Zea mays LOC100283354 Prolyl carboxypeptidase like protein

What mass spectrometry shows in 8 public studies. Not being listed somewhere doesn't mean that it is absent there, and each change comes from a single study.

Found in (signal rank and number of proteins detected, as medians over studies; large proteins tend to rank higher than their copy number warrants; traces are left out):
• leaf — no. 710 of 1600 (2 studies, 440 to 980)
• root (Zea mays with Herbaspirillum seropedicae) — no. 640 of 1000 (1 study)
• root — no. 630 of 1000 (4 studies, 300 to 730)

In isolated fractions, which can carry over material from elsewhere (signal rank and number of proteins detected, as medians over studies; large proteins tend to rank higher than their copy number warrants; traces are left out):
• root apoplast, apoplastic fluid — no. 94 of 1200 (1 study)
• leaf, depleted of abundant proteins — no. 480 of 2100 (1 study)

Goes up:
• drought (10 days) vs well-watered, in inbred B73 [RuBisCO-depleted leaf extracts of maize inbred B73]: 1.6-fold (n=3)

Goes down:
• Herbaspirillum seropedicae HRC54 inoculation vs uninoculated [roots of maize seedlings (var. Dekalb 7815) grown in CaCl2 solution]: 3-fold (n=3)